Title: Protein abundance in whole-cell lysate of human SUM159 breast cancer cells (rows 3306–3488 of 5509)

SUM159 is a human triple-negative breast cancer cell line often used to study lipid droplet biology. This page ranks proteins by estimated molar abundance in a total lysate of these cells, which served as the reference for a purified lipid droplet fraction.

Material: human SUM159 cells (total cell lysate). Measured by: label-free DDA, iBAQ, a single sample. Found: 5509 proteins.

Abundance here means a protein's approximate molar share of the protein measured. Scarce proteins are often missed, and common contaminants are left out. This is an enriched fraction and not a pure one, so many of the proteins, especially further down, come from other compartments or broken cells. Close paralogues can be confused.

{"Symbol": "WDR45B", "Protein name": "WD repeat domain phosphoinositide-interacting protein 3", "Abundance (ppm)": 12}
{"Symbol": "NUDT16L1", "Protein name": "Tudor-interacting repair regulator protein", "Abundance (ppm)": 12}
{"Symbol": "ARMC8", "Protein name": "Armadillo repeat-containing protein 8", "Abundance (ppm)": 12}
{"Symbol": "POLR1A", "Protein name": "DNA-directed RNA polymerase I subunit RPA1", "Abundance (ppm)": 12}
{"Symbol": "PCBP4", "Protein name": "Poly(rC)-binding protein 4", "Abundance (ppm)": 12}
{"Symbol": "SLC25A32", "Protein name": "Solute carrier family 25 member 32", "Abundance (ppm)": 12}
{"Symbol": "RAB5A", "Protein name": "Ras-related protein Rab-5A", "Abundance (ppm)": 12}
{"Symbol": "CHAF1A", "Protein name": "Chromatin assembly factor 1 subunit A", "Abundance (ppm)": 12}
{"Symbol": "VPS35L", "Protein name": "VPS35 endosomal protein-sorting factor-like", "Abundance (ppm)": 12}
{"Symbol": "FBXO30", "Protein name": "F-box only protein 30", "Abundance (ppm)": 12}
{"Symbol": "NHERF2", "Protein name": "Na(+)/H(+) exchange regulatory cofactor NHE-RF2", "Abundance (ppm)": 12}
{"Symbol": "SMYD3", "Protein name": "Histone-lysine N-methyltransferase SMYD3", "Abundance (ppm)": 12}
{"Symbol": "CCDC93", "Protein name": "Coiled-coil domain-containing protein 93", "Abundance (ppm)": 12}
{"Symbol": "PPP4R1", "Protein name": "Serine/threonine-protein phosphatase 4 regulatory subunit 1", "Abundance (ppm)": 12}
{"Symbol": "MOB3A", "Protein name": "MOB kinase activator 3A", "Abundance (ppm)": 12}
{"Symbol": "ANKMY2", "Protein name": "Ankyrin repeat and MYND domain-containing protein 2", "Abundance (ppm)": 12}
{"Symbol": "HARS2", "Protein name": "Histidine--tRNA ligase, mitochondrial", "Abundance (ppm)": 12}
{"Symbol": "TIA1", "Protein name": "TIA1 cytotoxic granule associated RNA binding protein", "Abundance (ppm)": 12}
{"Symbol": "GPX4", "Protein name": "Phospholipid hydroperoxide glutathione peroxidase GPX4", "Abundance (ppm)": 12}
{"Symbol": "CLN6", "Protein name": "Ceroid-lipofuscinosis neuronal protein 6", "Abundance (ppm)": 12}
{"Symbol": "SLC52A2", "Protein name": "Solute carrier family 52, riboflavin transporter, member 2", "Abundance (ppm)": 12}
{"Symbol": "MAPK3", "Protein name": "Mitogen-activated protein kinase 3", "Abundance (ppm)": 12}
{"Symbol": "NDUFA11", "Protein name": "NADH dehydrogenase [ubiquinone] 1 alpha subcomplex subunit 11", "Abundance (ppm)": 12}
{"Symbol": "RDH10", "Protein name": "Retinol dehydrogenase 10", "Abundance (ppm)": 12}
{"Symbol": "SNAP29", "Protein name": "Synaptosomal-associated protein 29", "Abundance (ppm)": 12}
{"Symbol": "ANKHD1", "Protein name": "Ankyrin repeat and KH domain-containing protein 1", "Abundance (ppm)": 12}
{"Symbol": "TFAP4", "Protein name": "Transcription factor AP-4", "Abundance (ppm)": 12}
{"Symbol": "CD58", "Protein name": "Lymphocyte function-associated antigen 3", "Abundance (ppm)": 12}
{"Symbol": "TACC1", "Protein name": "Transforming acidic coiled-coil-containing protein 1", "Abundance (ppm)": 12}
{"Symbol": "SFXN4", "Protein name": "Sideroflexin-4", "Abundance (ppm)": 12}
{"Symbol": "SLC25A15", "Protein name": "Mitochondrial ornithine transporter 1", "Abundance (ppm)": 12}
{"Symbol": "WDR11", "Protein name": "WD repeat-containing protein 11", "Abundance (ppm)": 12}
{"Symbol": "OSBPL8", "Protein name": "Oxysterol-binding protein-related protein 8", "Abundance (ppm)": 12}
{"Symbol": "GTF3C2", "Protein name": "General transcription factor 3C polypeptide 2", "Abundance (ppm)": 12}
{"Symbol": "TRUB1", "Protein name": "Pseudouridylate synthase TRUB1", "Abundance (ppm)": 12}
{"Symbol": "NELFB", "Protein name": "Negative elongation factor B", "Abundance (ppm)": 12}
{"Symbol": "GOLIM4", "Protein name": "Golgi integral membrane protein 4", "Abundance (ppm)": 12}
{"Symbol": "GOLGA2", "Protein name": "Golgin subfamily A member 2", "Abundance (ppm)": 12}
{"Symbol": "NBN", "Protein name": "Nibrin", "Abundance (ppm)": 12}
{"Symbol": "GSK3B", "Protein name": "Glycogen synthase kinase-3 beta", "Abundance (ppm)": 12}
{"Symbol": "VPS33A", "Protein name": "Vacuolar protein sorting-associated protein 33A", "Abundance (ppm)": 12}
{"Symbol": "PHLDB2", "Protein name": "Pleckstrin homology-like domain family B member 2", "Abundance (ppm)": 12}
{"Symbol": "MIOS", "Protein name": "GATOR2 complex protein MIOS", "Abundance (ppm)": 12}
{"Symbol": "BCL2L12", "Protein name": "Bcl-2-like protein 12", "Abundance (ppm)": 12}
{"Symbol": "COQ8A", "Protein name": "Atypical kinase COQ8A, mitochondrial", "Abundance (ppm)": 12}
{"Symbol": "SCIN", "Protein name": "Scinderin", "Abundance (ppm)": 12}
{"Symbol": "KNOP1", "Protein name": "Lysine-rich nucleolar protein 1", "Abundance (ppm)": 12}
{"Symbol": "CNOT7", "Protein name": "CCR4-NOT transcription complex subunit 7", "Abundance (ppm)": 12}
{"Symbol": "AFG2B", "Protein name": "ATPase family gene 2 protein homolog B", "Abundance (ppm)": 12}
{"Symbol": "EEFSEC", "Protein name": "Selenocysteine-specific elongation factor", "Abundance (ppm)": 12}
{"Symbol": "MEPCE", "Protein name": "7SK snRNA methylphosphate capping enzyme", "Abundance (ppm)": 12}
{"Symbol": "PTGR3", "Protein name": "Prostaglandin reductase 3", "Abundance (ppm)": 12}
{"Symbol": "ZWINT", "Protein name": "Outer kinetochore KNL1 complex subunit ZWINT", "Abundance (ppm)": 12}
{"Symbol": "NR3C1", "Protein name": "Glucocorticoid receptor", "Abundance (ppm)": 12}
{"Symbol": "TMUB1", "Protein name": "Transmembrane and ubiquitin-like domain-containing protein 1", "Abundance (ppm)": 11}
{"Symbol": "KIF4A", "Protein name": "Chromosome-associated kinesin KIF4A", "Abundance (ppm)": 11}
{"Symbol": "ACSS2", "Protein name": "Acetyl-coenzyme A synthetase, cytoplasmic", "Abundance (ppm)": 11}
{"Symbol": "CTDP1", "Protein name": "RNA polymerase II subunit A C-terminal domain phosphatase", "Abundance (ppm)": 11}
{"Symbol": "CLCN7", "Protein name": "H(+)/Cl(-) exchange transporter 7", "Abundance (ppm)": 11}
{"Symbol": "SLX9", "Protein name": "Ribosome biogenesis protein SLX9 homolog", "Abundance (ppm)": 11}
{"Symbol": "CASP7", "Protein name": "Caspase-7", "Abundance (ppm)": 11}
{"Symbol": "AGO2", "Protein name": "Protein argonaute-2", "Abundance (ppm)": 11}
{"Symbol": "STRN", "Protein name": "Striatin", "Abundance (ppm)": 11}
{"Symbol": "STRN4", "Protein name": "Striatin-4", "Abundance (ppm)": 11}
{"Symbol": "CLCC1", "Protein name": "Chloride channel CLIC-like protein 1", "Abundance (ppm)": 11}
{"Symbol": "PTPN23", "Protein name": "Tyrosine-protein phosphatase non-receptor type 23", "Abundance (ppm)": 11}
{"Symbol": "USP11", "Protein name": "Ubiquitin carboxyl-terminal hydrolase 11", "Abundance (ppm)": 11}
{"Symbol": "PINX1", "Protein name": "PIN2/TERF1-interacting telomerase inhibitor 1", "Abundance (ppm)": 11}
{"Symbol": "GINS1", "Protein name": "DNA replication complex GINS protein PSF1", "Abundance (ppm)": 11}
{"Symbol": "TP53I3", "Protein name": "Quinone oxidoreductase PIG3", "Abundance (ppm)": 11}
{"Symbol": "HLTF", "Protein name": "Helicase-like transcription factor", "Abundance (ppm)": 11}
{"Symbol": "OSBPL11", "Protein name": "Oxysterol-binding protein-related protein 11", "Abundance (ppm)": 11}
{"Symbol": "PI4K2A", "Protein name": "Phosphatidylinositol 4-kinase type 2-alpha", "Abundance (ppm)": 11}
{"Symbol": "MSH6", "Protein name": "DNA mismatch repair protein Msh6", "Abundance (ppm)": 11}
{"Symbol": "ITGA2", "Protein name": "Integrin alpha-2", "Abundance (ppm)": 11}
{"Symbol": "PTMS", "Protein name": "Parathymosin", "Abundance (ppm)": 11}
{"Symbol": "INTS2", "Protein name": "Integrator complex subunit 2", "Abundance (ppm)": 11}
{"Symbol": "STAMBP", "Protein name": "STAM-binding protein", "Abundance (ppm)": 11}
{"Symbol": "ZFP91", "Protein name": "E3 ubiquitin-protein ligase ZFP91", "Abundance (ppm)": 11}
{"Symbol": "CEP43", "Protein name": "Centrosomal protein 43", "Abundance (ppm)": 11}
{"Symbol": "ACADS", "Protein name": "Short-chain specific acyl-CoA dehydrogenase, mitochondrial", "Abundance (ppm)": 11}
{"Symbol": "JAKMIP1", "Protein name": "Janus kinase and microtubule interacting protein 1", "Abundance (ppm)": 11}
{"Symbol": "MARK2", "Protein name": "Serine/threonine-protein kinase MARK2", "Abundance (ppm)": 11}
{"Symbol": "GTPBP1", "Protein name": "GTP-binding protein 1", "Abundance (ppm)": 11}
{"Symbol": "HELLS", "Protein name": "Lymphoid-specific helicase", "Abundance (ppm)": 11}
{"Symbol": "ATL2", "Protein name": "Atlastin-2", "Abundance (ppm)": 11}
{"Symbol": "HMG20A", "Protein name": "High mobility group protein 20A", "Abundance (ppm)": 11}
{"Symbol": "XRCC4", "Protein name": "DNA repair protein XRCC4", "Abundance (ppm)": 11}
{"Symbol": "BDH2", "Protein name": "Dehydrogenase/reductase SDR family member 6", "Abundance (ppm)": 11}
{"Symbol": "OPA3", "Protein name": "Optic atrophy 3 protein", "Abundance (ppm)": 11}
{"Symbol": "CHMP3", "Protein name": "Charged multivesicular body protein 3", "Abundance (ppm)": 11}
{"Symbol": "FXR2", "Protein name": "RNA-binding protein FXR2", "Abundance (ppm)": 11}
{"Symbol": "IBA57", "Protein name": "Iron-sulfur cluster assembly factor IBA57, mitochondrial", "Abundance (ppm)": 11}
{"Symbol": "COMMD1", "Protein name": "COMM domain-containing protein 1", "Abundance (ppm)": 11}
{"Symbol": "MYD88", "Protein name": "Myeloid differentiation primary response protein MyD88", "Abundance (ppm)": 11}
{"Symbol": "ASDURF", "Protein name": "ASNSD1 upstream open reading frame protein", "Abundance (ppm)": 11}
{"Symbol": "PGGT1B", "Protein name": "Geranylgeranyl transferase type-1 subunit beta", "Abundance (ppm)": 11}
{"Symbol": "EXOC1", "Protein name": "Exocyst complex component 1", "Abundance (ppm)": 11}
{"Symbol": "NDRG1", "Protein name": "Protein NDRG1", "Abundance (ppm)": 11}
{"Symbol": "PANK4", "Protein name": "4'-phosphopantetheine phosphatase", "Abundance (ppm)": 11}
{"Symbol": "RXRB", "Protein name": "Retinoic acid receptor RXR-beta", "Abundance (ppm)": 11}
{"Symbol": "SQLE", "Protein name": "Squalene monooxygenase", "Abundance (ppm)": 11}
{"Symbol": "LEPROTL1", "Protein name": "Leptin receptor overlapping transcript-like 1", "Abundance (ppm)": 11}
{"Symbol": "RETSAT", "Protein name": "All-trans-retinol 13,14-reductase", "Abundance (ppm)": 11}
{"Symbol": "RUSF1", "Protein name": "RUS family member 1", "Abundance (ppm)": 11}
{"Symbol": "OARD1", "Protein name": "ADP-ribose glycohydrolase OARD1", "Abundance (ppm)": 11}
{"Symbol": "TP53BP1", "Protein name": "TP53-binding protein 1", "Abundance (ppm)": 11}
{"Symbol": "KNSTRN", "Protein name": "Small kinetochore-associated protein", "Abundance (ppm)": 11}
{"Symbol": "PEG10", "Protein name": "Retrotransposon-derived protein PEG10", "Abundance (ppm)": 11}
{"Symbol": "ZFAND1", "Protein name": "AN1-type zinc finger protein 1", "Abundance (ppm)": 11}
{"Symbol": "EXOC7", "Protein name": "Exocyst complex component 7", "Abundance (ppm)": 11}
{"Symbol": "HAUS2", "Protein name": "HAUS augmin-like complex subunit 2", "Abundance (ppm)": 11}
{"Symbol": "GINS3", "Protein name": "DNA replication complex GINS protein PSF3", "Abundance (ppm)": 11}
{"Symbol": "PREPL", "Protein name": "Prolyl endopeptidase-like", "Abundance (ppm)": 11}
{"Symbol": "LMAN2L", "Protein name": "VIP36-like protein", "Abundance (ppm)": 11}
{"Symbol": "UBE3A", "Protein name": "Ubiquitin-protein ligase E3A", "Abundance (ppm)": 11}
{"Symbol": "TTL", "Protein name": "Tubulin--tyrosine ligase", "Abundance (ppm)": 11}
{"Symbol": "UXT", "Protein name": "Protein UXT", "Abundance (ppm)": 11}
{"Symbol": "SETD3", "Protein name": "Actin-histidine N-methyltransferase", "Abundance (ppm)": 11}
{"Symbol": "TRABD", "Protein name": "TraB domain-containing protein", "Abundance (ppm)": 11}
{"Symbol": "HDHD3", "Protein name": "Haloacid dehalogenase-like hydrolase domain-containing protein 3", "Abundance (ppm)": 11}
{"Symbol": "ACP2", "Protein name": "Lysosomal acid phosphatase", "Abundance (ppm)": 11}
{"Symbol": "SERPINB8", "Protein name": "Serpin B8", "Abundance (ppm)": 11}
{"Symbol": "TASOR", "Protein name": "Protein TASOR", "Abundance (ppm)": 11}
{"Symbol": "SBNO1", "Protein name": "Protein strawberry notch homolog 1", "Abundance (ppm)": 11}
{"Symbol": "P4HA2", "Protein name": "Prolyl 4-hydroxylase subunit alpha-2", "Abundance (ppm)": 11}
{"Symbol": "THOC5", "Protein name": "THO complex subunit 5", "Abundance (ppm)": 11}
{"Symbol": "TPMT", "Protein name": "Thiopurine S-methyltransferase", "Abundance (ppm)": 11}
{"Symbol": "RAB22A", "Protein name": "Ras-related protein Rab-22A", "Abundance (ppm)": 11}
{"Symbol": "HSF1", "Protein name": "Heat shock factor protein 1", "Abundance (ppm)": 11}
{"Symbol": "ARFIP2", "Protein name": "Arfaptin-2", "Abundance (ppm)": 11}
{"Symbol": "AKT1S1", "Protein name": "Proline-rich AKT1 substrate 1", "Abundance (ppm)": 11}
{"Symbol": "P3H4", "Protein name": "Endoplasmic reticulum protein SC65", "Abundance (ppm)": 11}
{"Symbol": "ATG9A", "Protein name": "Autophagy-related protein 9A", "Abundance (ppm)": 11}
{"Symbol": "FKBP15", "Protein name": "FK506-binding protein 15", "Abundance (ppm)": 11}
{"Symbol": "RRAGC", "Protein name": "Ras-related GTP-binding protein C", "Abundance (ppm)": 11}
{"Symbol": "STRN3", "Protein name": "Striatin-3", "Abundance (ppm)": 11}
{"Symbol": "INPP5K", "Protein name": "Inositol polyphosphate 5-phosphatase K", "Abundance (ppm)": 11}
{"Symbol": "RBM27", "Protein name": "RNA-binding protein 27", "Abundance (ppm)": 11}
{"Symbol": "CASP6", "Protein name": "Caspase-6", "Abundance (ppm)": 11}
{"Symbol": "UFSP2", "Protein name": "Ufm1-specific protease 2", "Abundance (ppm)": 11}
{"Symbol": "HEATR5B", "Protein name": "HEAT repeat-containing protein 5B", "Abundance (ppm)": 11}
{"Symbol": "TBX3", "Protein name": "T-box transcription factor TBX3", "Abundance (ppm)": 11}
{"Symbol": "MCAT", "Protein name": "Malonyl-CoA-acyl carrier protein transacylase, mitochondrial", "Abundance (ppm)": 11}
{"Symbol": "MTMR1", "Protein name": "Phosphatidylinositol-3-phosphate phosphatase MTMR1", "Abundance (ppm)": 11}
{"Symbol": "GTF2H3", "Protein name": "General transcription factor IIH subunit 3", "Abundance (ppm)": 11}
{"Symbol": "WDR70", "Protein name": "WD repeat-containing protein 70", "Abundance (ppm)": 11}
{"Symbol": "BAIAP2", "Protein name": "BAR/IMD domain-containing adapter protein 2", "Abundance (ppm)": 11}
{"Symbol": "TM9SF4", "Protein name": "Transmembrane 9 superfamily member 4", "Abundance (ppm)": 11}
{"Symbol": "URB2", "Protein name": "Unhealthy ribosome biogenesis protein 2 homolog", "Abundance (ppm)": 11}
{"Symbol": "LNPEP", "Protein name": "Leucyl-cystinyl aminopeptidase", "Abundance (ppm)": 11}
{"Symbol": "RIF1", "Protein name": "Telomere-associated protein RIF1", "Abundance (ppm)": 10}
{"Symbol": "CDC23", "Protein name": "Cell division cycle protein 23 homolog", "Abundance (ppm)": 10}
{"Symbol": "MSRA", "Protein name": "Mitochondrial peptide methionine sulfoxide reductase", "Abundance (ppm)": 10}
{"Symbol": "PALS2", "Protein name": "Protein PALS2", "Abundance (ppm)": 10}
{"Symbol": "SMCHD1", "Protein name": "Structural maintenance of chromosomes flexible hinge domain-containing protein 1", "Abundance (ppm)": 10}
{"Symbol": "MACF1", "Protein name": "Microtubule-actin cross-linking factor 1, isoforms 1/2/3/4/5", "Abundance (ppm)": 10}
{"Symbol": "STX18", "Protein name": "Syntaxin-18", "Abundance (ppm)": 10}
{"Symbol": "PACSIN3", "Protein name": "Protein kinase C and casein kinase substrate in neurons protein 3", "Abundance (ppm)": 10}
{"Symbol": "RDH14", "Protein name": "Retinol dehydrogenase 14", "Abundance (ppm)": 10}
{"Symbol": "POLD3", "Protein name": "DNA polymerase delta subunit 3", "Abundance (ppm)": 10}
{"Symbol": "LANCL2", "Protein name": "LanC-like protein 2", "Abundance (ppm)": 10}
{"Symbol": "LUC7L", "Protein name": "Putative RNA-binding protein Luc7-like 1", "Abundance (ppm)": 10}
{"Symbol": "GOLPH3L", "Protein name": "Golgi phosphoprotein 3-like", "Abundance (ppm)": 10}
{"Symbol": "FNTB", "Protein name": "Protein farnesyltransferase subunit beta", "Abundance (ppm)": 10}
{"Symbol": "STAU2", "Protein name": "Double-stranded RNA-binding protein Staufen homolog 2", "Abundance (ppm)": 10}
{"Symbol": "CNOT11", "Protein name": "CCR4-NOT transcription complex subunit 11", "Abundance (ppm)": 10}
{"Symbol": "DNAJC10", "Protein name": "DnaJ homolog subfamily C member 10", "Abundance (ppm)": 10}
{"Symbol": "DDX28", "Protein name": "Probable ATP-dependent RNA helicase DDX28", "Abundance (ppm)": 10}
{"Symbol": "RALGPS2", "Protein name": "Ras-specific guanine nucleotide-releasing factor RalGPS2", "Abundance (ppm)": 10}
{"Symbol": "TBCC", "Protein name": "Tubulin-specific chaperone C", "Abundance (ppm)": 10}
{"Symbol": "VPS51", "Protein name": "Vacuolar protein sorting-associated protein 51 homolog", "Abundance (ppm)": 10}
{"Symbol": "NUSAP1", "Protein name": "Nucleolar and spindle-associated protein 1", "Abundance (ppm)": 10}
{"Symbol": "MGAT2", "Protein name": "Alpha-1,6-mannosyl-glycoprotein 2-beta-N-acetylglucosaminyltransferase", "Abundance (ppm)": 10}
{"Symbol": "GLB1", "Protein name": "Beta-galactosidase", "Abundance (ppm)": 10}
{"Symbol": "SMYD5", "Protein name": "Protein-lysine N-trimethyltransferase SMYD5", "Abundance (ppm)": 10}
{"Symbol": "PPOX", "Protein name": "Protoporphyrinogen oxidase", "Abundance (ppm)": 10}
{"Symbol": "BAIAP2L1", "Protein name": "BAR/IMD domain-containing adapter protein 2-like 1", "Abundance (ppm)": 10}
{"Symbol": "RPS6KA4", "Protein name": "Ribosomal protein S6 kinase alpha-4", "Abundance (ppm)": 10}
{"Symbol": "DNAJC21", "Protein name": "DnaJ homolog subfamily C member 21", "Abundance (ppm)": 10}
{"Symbol": "CLP1", "Protein name": "Polyribonucleotide 5'-hydroxyl-kinase Clp1", "Abundance (ppm)": 10}
{"Symbol": "IRF3", "Protein name": "Interferon regulatory factor 3", "Abundance (ppm)": 10}
{"Symbol": "NRBP1", "Protein name": "Nuclear receptor-binding protein", "Abundance (ppm)": 10}